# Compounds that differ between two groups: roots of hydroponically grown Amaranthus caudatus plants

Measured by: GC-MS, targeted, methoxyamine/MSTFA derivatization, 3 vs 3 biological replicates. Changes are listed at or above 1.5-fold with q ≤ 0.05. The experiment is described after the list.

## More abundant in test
- Galactose  7.6-fold, 3/3 agree, q=1e-05
- Glucose  3.5-fold, 3/3 agree, q=8e-05
- Citric acid  2.8-fold, 3/3 agree, q=0.0008
- Alanine  2.1-fold, 3/3 agree, q=0.001
- myo-Inositol  2-fold, 3/3 agree, q=0.0008
- Malonic acid  2-fold, 3/3 agree, q=0.002
- Proline  2-fold, 3/3 agree, q=0.02
- Arabinose  2-fold, 3/3 agree, q=0.0009
- Erythronic acid  1.9-fold, 3/3 agree, q=0.0008
- Valine  1.8-fold, 3/3 agree, q=0.01

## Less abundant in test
- Oxalic acid  9.2-fold, 3/3 agree, q=0.03
- Succinic acid  1.5-fold, 3/3 agree, q=0.002

The comparison: zinc sulfate (300 µmol/L, 1 week) vs untreated. Six-week-old hydroponic Amaranthus caudatus plants were given 300 µmol/L zinc sulfate in the nutrient solution for one week, while controls stayed in standard solution. Roots, the organ in direct contact with the metal, were freeze-dried and analysed by targeted GC-MS for organic acids, amino acids and sugars. Excess zinc disturbs ion balance and generates reactive oxygen species, and plants respond partly by accumulating osmolytes and metal-binding compounds.

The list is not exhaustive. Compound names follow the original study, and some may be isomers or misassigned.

Sugars lead the increases, with galactose rising most, alongside glucose, arabinose and myo-inositol, while amino acids and organic acids such as citric acid also rise; cell-wall-related sugars may contribute to zinc binding in roots. Oxalic acid falls sharply, which could reflect precipitation of zinc oxalate that escapes extraction rather than reduced synthesis.